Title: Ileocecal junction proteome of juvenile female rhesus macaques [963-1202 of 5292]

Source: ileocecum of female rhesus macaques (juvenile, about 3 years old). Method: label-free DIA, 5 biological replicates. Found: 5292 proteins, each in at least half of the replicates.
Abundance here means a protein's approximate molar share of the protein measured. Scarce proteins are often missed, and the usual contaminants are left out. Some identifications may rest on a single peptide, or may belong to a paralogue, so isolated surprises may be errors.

id	accession	protein	share (ppm)	found in
EGK_09508	G7NK87	Tubulin beta chain	60	5/5
API5	A0A1D5R2W1	Apoptosis inhibitor 5	60	5/5
AMBP	F6UQI4	Protein AMBP	60	5/5
F6RIU8	F6RIU8		60	5/5
NPTN	F6YT38	Neuroplastin	59	5/5
ABHD14B	F7CU68	Putative protein-lysine deacylase ABHD14B	59	5/5
A0A1D5R0R4	A0A1D5R0R4		59	5/5
HINT1	F6R248	Histidine triad nucleotide-binding protein 1	59	5/5
VPS26A	H9EPD6	VPS26, retromer complex component A	59	5/5
LOC694538	F7A8B5	Guanylate binding protein 3	59	5/5
EGK_16293	G7MSF1	Sorbin and SH3 domain-containing protein 2	59	3/5
A0A1D5Q2F2	A0A1D5Q2F2		59	5/5
A0A1D5QFW7	A0A1D5QFW7		59	5/5
VTN	F6SSW9	Vitronectin	59	5/5
EIF4A3	H9Z1T8	Eukaryotic initiation factor 4A-III	59	5/5
HYOU1	A0A1D5QH14	Hypoxia up-regulated protein 1	59	5/5
RCC1	F7H672	Regulator of chromosome condensation	59	5/5
NDUFA4	G7MLT0	Cytochrome c oxidase subunit NDUFA4	58	5/5
AKR1C4	F6QXX0	Aldo-keto reductase family 1, member C2	58	5/5
SORBS3	F7BB11	Vinexin	58	5/5
A0A1D5QGW4	A0A1D5QGW4		58	4/5
A0A1D5Q3N7	A0A1D5Q3N7		58	5/5
SARS1	H9FY84	Serine--tRNA ligase, cytoplasmic	58	5/5
PCNA	F6ZD63	DNA sliding clamp PCNA	58	5/5
LOC719082	A0A1D5QE59	FAM21/CAPZIP domain-containing protein	58	5/5
EGK_14450	G7MQI7	Desmoplakin	58	5/5
A0A1D5Q8B2	A0A1D5Q8B2		58	5/5
CNTRL	F7E701	Centriolin	58	4/5
GSTM4	H9EYD9	Glutathione S-transferase	58	5/5
A0A1D5QES7	A0A1D5QES7		58	5/5
ME2	A0A1D5Q5Y2	Malic enzyme	58	5/5
A0A1D5R0S2	A0A1D5R0S2		58	5/5
PDLIM5	A0A1D5R093	PDZ and LIM domain 5	58	5/5
VPS29	A0A1D5QIR8	Vacuolar protein sorting-associated protein 29	57	5/5
ANP32B	A0A1D5Q4B1	Acidic leucine-rich nuclear phosphoprotein 32 family member	57	5/5
A0A1D5QD87	A0A1D5QD87		57	5/5
SCP2	A0A1D5QEZ7	Sterol carrier protein 2	57	5/5
ATP5MF	A0A1D5Q3R2	Pentatricopeptide repeat-containing protein 1, mitochondrial	57	5/5
EGK_11528	G7MKZ5	Acyl-coenzyme A oxidase	57	5/5
A0A1D5QBF8	A0A1D5QBF8		57	5/5
LSM7	F6YRH7	U6 snRNA-associated Sm-like protein LSm7	57	5/5
CRELD1	F7HJV3	protein disulfide-isomerase	57	5/5
PSMC2	H9FXE8	26S proteasome regulatory subunit 7	57	5/5
CDH17	F7GJC2	Cadherin-17	57	5/5
HSD17B11	F6R2R6	Estradiol 17-beta-dehydrogenase 11	57	5/5
DSC2	F7HEK0	Desmocollin 2	57	5/5
A0A1D5QDQ9	A0A1D5QDQ9		56	5/5
A0A1D5RC58	A0A1D5RC58		56	5/5
QDPR	F6TQR0	Dihydropteridine reductase	56	5/5
PMM2	A0A1D5QBK6	Phosphomannomutase	56	5/5
A0A1D5RIA2	A0A1D5RIA2		56	5/5
SCCPDH	H9ERF4	Saccharopine dehydrogenase-like oxidoreductase	56	5/5
UBE2D3	F6USM1	E2 ubiquitin-conjugating enzyme	56	5/5
EHD4	F7HAE5	EH domain containing 4	56	5/5
TUBA4A	F6QRE8	Tubulin alpha chain	56	5/5
F7C7H6	F7C7H6		56	5/5
JUP	F7H7V0	Junction plakoglobin	55	5/5
SF3B3	G7NQQ5	Splicing factor 3B subunit 3	55	5/5
EGK_05842	G7NBK2	VWFD domain-containing protein	55	5/5
A0A1D5QKD3	A0A1D5QKD3		55	5/5
ENAH	A0A1D5RDQ7	Protein enabled homolog	55	5/5
G6PD	F7HRU0	Glucose-6-phosphate 1-dehydrogenase	55	5/5
AGR3	F7FV11	Anterior gradient 3, protein disulphide isomerase family member	55	5/5
APOD	F7FST1	Apolipoprotein D	55	5/5
APOA1BP	H9EWP4	NAD(P)H-hydrate epimerase	55	5/5
A0A1D5QBE0	A0A1D5QBE0		55	5/5
GPX2	A0A1D5R361	Glutathione peroxidase	55	5/5
A0A1D5QUI1	A0A1D5QUI1		54	5/5
UBE2I	F6PWX4	Ubiquitin conjugating enzyme E2 I	54	5/5
A0A1D5QVR9	A0A1D5QVR9		54	5/5
CHGA	F6RAA1	Chromogranin-A	54	5/5
A0A1D5RIU6	A0A1D5RIU6		54	5/5
DAZAP1	F7DU86	Cold-inducible RNA-binding protein	54	5/5
LOC708660	F6Z424	Ubiquinol-cytochrome c reductase hinge protein	54	5/5
EGK_15643	G7MSQ8	Phosphopentomutase	53	5/5
F6TME5	F6TME5		53	4/5
A0A1D5QRG4	A0A1D5QRG4		53	5/5
A0A1D5RAG9	A0A1D5RAG9		53	5/5
MTCH2	A0A1D5RG12	Mitochondrial carrier homolog 2	53	5/5
PPP1CB	H9FWD0	Serine/threonine-protein phosphatase	53	5/5
PRAF2	G7NR88	PRA1 family protein	53	5/5
A0A1D5R8S9	A0A1D5R8S9		53	5/5
CD74	F7E9S4	Ia antigen-associated invariant chain	53	5/5
PGRMC2	H9F5N4	Membrane-associated progesterone receptor component 2	53	5/5
A0A1D5QE69	A0A1D5QE69		53	5/5
F7HHF9	F7HHF9	26S proteasome regulatory subunit 4	52	5/5
F6W271	F6W271		52	5/5
EPHX1	F6XTA5	Epoxide hydrolase	52	5/5
NAGA	A0A1D5R1R4	Alpha-galactosidase	52	5/5
LBR	F7EBC6	Delta(14)-sterol reductase LBR	52	5/5
PSME2	F7FF43	Proteasome activator complex subunit 2	52	5/5
APMAP	G7N355	Adipocyte plasma membrane-associated protein	52	5/5
GNL1	G7MRF1	Guanine nucleotide-binding protein-like 1	52	5/5
SAR1B	F7GU48	small monomeric GTPase	52	5/5
ACADSB	F6Z097	Short/branched chain specific acyl-CoA dehydrogenase, mitochondrial	52	5/5
EGK_10595	G7NNK6	ADF-H domain-containing protein	52	5/5
PCK2	F7E8L2	Phosphoenolpyruvate carboxykinase [GTP], mitochondrial	51	5/5
EGK_07364	G7NG13	Stomatin	51	5/5
EPB41L2	I0FPW6	Band 4.1-like protein 2 isoform a	51	5/5
HNRNPLL	F7C5X1	Heteroous nuclear ribonucleoprotein L like	51	5/5
SERPINB9	F7HA35	Serpin B9	51	5/5
LIN7C	F7DL15	Protein lin-7 homolog	51	5/5
SH3BP1	F6QUV4	SH3 domain binding protein 1	51	5/5
PCYT1A	F7GU13	choline-phosphate cytidylyltransferase	51	5/5
CST3	O19092	Cystatin-C	51	5/5
TNXB	A0A1D5R8K4	Tenascin XB	51	5/5
A0A1D5QV29	A0A1D5QV29		51	5/5
NCF2	A0A1D5Q5M3	Neutrophil cytosol factor 2	51	5/5
EGK_01659	G7MEK3	Large ribosomal subunit protein eL36	51	5/5
ENO3	F7E3W2	Beta-enolase	51	5/5
HSPA4L	H9FRE5	Heat shock 70 kDa protein 4L	51	5/5
RPN2	F7CA11	Dolichyl-diphosphooligosaccharide--protein glycosyltransferase subunit 2	51	5/5
PAPSS2	F7HUI6	3'-phosphoadenosine 5'-phosphosulfate synthase 2	51	5/5
A0A1D5QC08	A0A1D5QC08		51	5/5
USP5	F7CT78	Ubiquitin carboxyl-terminal hydrolase	51	5/5
OXCT1	F7GQS5	Succinyl-CoA:3-ketoacid-coenzyme A transferase	50	5/5
F6WB73	F6WB73		50	5/5
TIMM13	F6R7Z6	Mitochondrial import inner membrane translocase subunit	50	5/5
A0A1D5QG31	A0A1D5QG31		50	5/5
EGK_04544	G7N8C0	Peptidyl-prolyl cis-trans isomerase	50	4/5
DNAJA2	G7NP88	DnaJ homolog subfamily A member 2	50	5/5
MGST3	F7B1G5	Glutathione S-transferase 3, mitochondrial	50	5/5
UBE2K	F6UEX6	Ubiquitin-conjugating enzyme E2 K	50	5/5
VWF	A0A1D5R0L5	von Willebrand factor	50	5/5
A0A1D5Q3R0	A0A1D5Q3R0		50	5/5
A0A1D5R6A7	A0A1D5R6A7		50	5/5
EGK_11183	G7NLS2	Transcription intermediary factor 1-beta	50	5/5
GSTM3	F7H5D7	Glutathione S-transferase	50	5/5
A0A1D5Q808	A0A1D5Q808		49	5/5
APOH	F6UM69	Beta-2-glycoprotein 1	49	5/5
RABEP1	A0A1D5R8Y3	Rab GTPase-binding effector protein 1	49	5/5
NAGK	F6WHT9	N-acetyl-D-glucosamine kinase	49	5/5
PSMB2	F6XJL9	Proteasome subunit beta	49	5/5
ADD3	G7N141	Gamma-adducin isoform a	49	5/5
ABI3BP	F7HFX2	ABI family member 3 binding protein	48	5/5
A0A1D5QLM5	A0A1D5QLM5		48	4/5
HCLS1	A0A1D5Q7U6	Hematopoietic lineage cell-specific protein	48	5/5
EIF3B	F6RP77	Eukaryotic translation initiation factor 3 subunit B	48	5/5
GSTA3	F6WQV2	Glutathione S-transferase	48	5/5
F1D882	F1D882	Anti-quaternary epitope monoclonal antibody heavy chain	48	5/5
A0A0H4LHJ3	A0A0H4LHJ3	Immunglobulin light chain variable region	48	4/5
MRPL45	H9EXN4	Large ribosomal subunit protein mL45	48	5/5
F7EFW1	F7EFW1	Ectonucleoside triphosphate diphosphohydrolase 1	48	5/5
F7GNS6	F7GNS6		48	5/5
ATP2B4	F7HU61	Calcium-transporting ATPase	48	5/5
ORM1	F7H7G9	Alpha-1-acid glycoprotein	48	5/5
SRP9	G7MEF6	Signal recognition particle 9 kDa protein	48	5/5
A0A1D5QXF3	A0A1D5QXF3		48	5/5
ATP5PF	A0A1D5QZG5	ATP synthase peripheral stalk subunit F6, mitochondrial	48	5/5
BAG2	F7DMF0	BAG family molecular chaperone regulator 2	48	5/5
F7ERJ8	F7ERJ8		48	5/5
ALDH1B1	F7H5N9	aldehyde dehydrogenase (NAD(+))	48	5/5
TXNDC17	A0A1D5RCZ3	Thioredoxin domain-containing protein 17	48	5/5
DNM1L	F7GI57	Dynamin-1-like protein	48	5/5
UBE2M	F6Z6D4	NEDD8-conjugating enzyme UBC12	48	5/5
TM9SF3	A0A1D5QZT3	Transmembrane 9 superfamily member	48	5/5
SELENOH	F7HSQ4	Selenoprotein H	48	5/5
AK3	F7H3S6	Adenylate kinase 3	48	5/5
PSMB8	F7GFK7	Proteasome subunit beta	47	5/5
A0A1D5QG28	A0A1D5QG28		47	5/5
EFHD2	F6UUX9	EF-hand domain family member D2	47	5/5
A0A1D5QG32	A0A1D5QG32		47	5/5
EGK_10517	G7NMT6	Cytochrome c oxidase subunit 7A1, mitochondrial	47	5/5
CES2	A0A1D5RFH7	Carboxylic ester hydrolase	47	5/5
GTF2F2	H9ERZ5	General transcription factor IIF subunit 2	47	4/5
A0A1D5QY25	A0A1D5QY25		47	5/5
A0A1D5Q8V1	A0A1D5Q8V1		47	5/5
MLEC	F7HJM2	Malectin	47	5/5
A0A1D5QPG0	A0A1D5QPG0		47	5/5
RBM8A	F7GPQ9	RNA-binding protein 8A	47	5/5
EGK_15252	G7MQ44	A kinase-anchoring proteins AKAP-5 and AKAP-12 calmodulin (CaM)-binding domain-containing protein	47	5/5
GNAO1	F7GQC5	Guanine nucleotide-binding protein G(o) subunit alpha	47	5/5
PLD3	F6W2K4	5'-3' exonuclease PLD3	47	5/5
CARHSP1	F7F6H6	Calcium-regulated heat-stable protein 1	47	5/5
A0A1D5RAS1	A0A1D5RAS1		47	5/5
EGK_11536	G7ML03	ADP-ribosylation factor	47	5/5
NDUFB3	F6VFX1	NADH dehydrogenase [ubiquinone] 1 beta subcomplex subunit 3	47	5/5
CSE1L	F7AUV0	Exportin-2	46	5/5
COPB1	G7NDV5	Coatomer subunit beta	46	5/5
EGK_03765	G7N795	Integrin alpha-7	46	5/5
F7HAW1	F7HAW1		46	5/5
SCO1	F6SYX2	Protein SCO1 homolog, mitochondrial	46	5/5
GFPT1	F6TDC4	Glutamine--fructose-6-phosphate aminotransferase [isomerizing] 1	46	5/5
F6QL03	F6QL03		46	5/5
A0A1D5R1C2	A0A1D5R1C2		46	4/5
A0A1D5R8E2	A0A1D5R8E2		46	5/5
CEP170	F6R8X3	Centrosomal protein of 170 kDa	46	5/5
VNN1	F6WUX9	Pantetheinase	46	5/5
EGK_05658	F7HRP5	LIM and senescent cell antigen-like-containing domain protein	46	5/5
EGK_11809	G7MJ28	Histidine-rich glycoprotein	45	5/5
PTPRC	A0A1D5Q7H1	Receptor-type tyrosine-protein phosphatase C	45	5/5
MARS1	F6WGN2	Methionine--tRNA ligase, cytoplasmic	45	5/5
P3H4	F7H7U6	Endoplasmic reticulum protein SC65	45	4/5
PTGIS	F7F0C0	Prostacyclin synthase	45	5/5
PSMD2	F6R1X3	26S proteasome non-ATPase regulatory subunit 2	45	5/5
TPD52L2	A0A1D5Q3P0	TPD52 like 2	45	5/5
NDUFB8	F7H444	NADH dehydrogenase [ubiquinone] 1 beta subcomplex subunit 8, mitochondrial	45	5/5
F6PV37	F6PV37		45	5/5
TPD52	A0A1D5QCF3	Tumor protein D52	45	5/5
CZIB	F6SJD2	CXXC motif containing zinc binding protein	45	5/5
ATP6V1B2	F7GLJ4	Vacuolar proton pump subunit B	45	5/5
EGK_10413	G7NLF2	Peptidyl-prolyl cis-trans isomerase	45	5/5
TPT1	A0A1D5R125	Translationally-controlled tumor protein	45	5/5
VIP	F6QKD1	VIP peptides isoform 1 preproprotein	45	5/5
A0A1D5QU77	A0A1D5QU77		45	5/5
A0A0H4LJN0	A0A0H4LJN0	Immunglobulin light chain variable region	45	5/5
A0A1D5QJQ3	A0A1D5QJQ3		45	5/5
F7FEL4	F7FEL4		45	5/5
A0A1D5R4A9	A0A1D5R4A9		45	5/5
A0A1D5Q7J2	A0A1D5Q7J2		44	5/5
A0A1D5QHG8	A0A1D5QHG8		44	5/5
LTBP4	F7H9U1	Latent-transforming growth factor beta-binding protein 4	44	5/5
A0A1D5QBY3	A0A1D5QBY3		44	5/5
PGLS	H9FSJ0	6-phosphogluconolactonase	44	5/5
RUVBL2	F6ZUY6	RuvB-like helicase	44	5/5
ELOC	G7MZK3	Elongin-C	44	5/5
GZMB	H9Z885	Granzyme B	44	5/5
F6PPD1	F6PPD1		44	4/5
EGK_00864	G7MHJ1	Hyaluronan/mRNA-binding protein domain-containing protein	44	5/5
FAHD2A	H9FV51	Fumarylacetoacetate hydrolase domain containing 2A	44	5/5
GALK1	F7DF76	Galactokinase	44	5/5
EGK_10759	G7NMY2	Vasodilator-stimulated phosphoprotein	44	5/5
F7GG28	F7GG28		44	5/5
F7H051	F7H051		43	3/5
F7EGP4	F7EGP4		43	5/5
EGK_17531	G7MXJ7	Disintegrin and metalloproteinase domain-containing protein 10	43	5/5
NAP1L4	A0A1D5R076	Nucleosome assembly protein 1 like 4	43	5/5
NDUFA5	I0FJB7	NADH dehydrogenase [ubiquinone] 1 alpha subcomplex subunit 5	43	5/5
GARS1	H9FSS9	Glycine--tRNA ligase	43	5/5
ATL3	H9FSM0	Atlastin GTPase 3	43	5/5
PRG3	F7E0U0	Proteoglycan 3, pro eosinophil major basic protein 2	43	5/5
A0A1D5R708	A0A1D5R708		43	5/5
CPNE3	A0A1D5R0P5	Copine-3	43	5/5
CTNNB1	F7GNE4	Catenin beta-1	43	5/5
PLS1	F7EA87	Plastin 1	43	5/5
EGK_12872	G7NQ39	Carboxylic ester hydrolase	43	5/5
A0A1D5QJ12	A0A1D5QJ12		43	5/5
PFKL	A0A1D5QYR2	6-phosphofructokinase type B	43	5/5
NDUFV2	F7HLZ3	NADH dehydrogenase [ubiquinone] flavoprotein 2, mitochondrial	43	5/5
EGK_13188	G7MMH7	Protein KNP-I	43	5/5